**Ribosomal protein S6 kinase (Rps6ka5), Rattus norvegicus**

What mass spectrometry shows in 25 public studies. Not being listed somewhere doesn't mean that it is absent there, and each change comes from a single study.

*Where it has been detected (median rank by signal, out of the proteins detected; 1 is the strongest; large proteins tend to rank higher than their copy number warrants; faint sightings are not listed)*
neurointermediate lobe of pituitary [#1200 of 7400 (2 studies, 1100 to 1300)]
frontal cortex [#1300 of 6700 (1 study)]
INS-1E cells [#2300 of 10000 (1 study)]
cortical neurons [#1900 of 4700 (1 study)]
hippocampus [#2300 of 6800 (4 studies, 2100 to 4200)]
trigeminal ganglion [#2000 of 4800 (1 study)]
nucleus accumbens [#2700 of 5900 (2 studies, 1700 to 3600)]
medial prefrontal cortex [#2300 of 4500 (1 study)]
spinal cord [#3000 of 6700 (2 studies, 1600 to 4300)]
heart [#2900 of 6400 (3 studies, 2200 to 3700)]
medial amygdala [#2700 of 4500 (1 study)]
INS-1 cells [#2900 of 5000 (1 study)]
Sertoli cells [#2700 of 4400 (1 study)]
cerebellum molecular layer [#3000 of 5100 (1 study)]
spermatids [#2800 of 4200 (1 study)]
left atrium [#3600 of 5600 (1 study)]
right ventricle [#3500 of 5300 (1 study)]
right atrium [#3700 of 5700 (1 study)]
testis [#3800 of 5600 (1 study)]

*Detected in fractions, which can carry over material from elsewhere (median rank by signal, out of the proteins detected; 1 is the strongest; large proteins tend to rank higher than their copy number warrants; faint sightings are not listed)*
INS-1E cells, cytoplasm [#1400 of 6800 (1 study)]

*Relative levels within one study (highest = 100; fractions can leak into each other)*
fractions of INS-1E cells: cytoplasm 100, whole 49, membranes 5

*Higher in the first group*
membrane-enriched fraction of rat L6 myoblast cell line differentiated into myotubes | 7-day myotubes vs undifferentiated myoblasts | 1.6-fold (n=3)

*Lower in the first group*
neonatal rat ventricular myocytes in culture | Tbx18 transduction vs GFP transduction | 1.6-fold (n=5)
spinal cord of adult Sprague-Dawley rats | cryoapplication spinal cord injury site vs intact (15 h) | 1.7-fold (n=2)

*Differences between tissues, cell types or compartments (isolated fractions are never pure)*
Rattus norvegicus INS-1E cells | cytoplasm vs total lysate | 1.6-fold higher (n=3)
Rattus norvegicus INS-1E cells | membrane fraction vs total lysate | 7.5-fold lower (n=3)

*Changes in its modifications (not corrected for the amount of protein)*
S797 phosphorylation (A0A0G2K366): differentiated rat L6 myotubes | hyperosmotic stress vs untreated | 3.2-fold higher (n=3)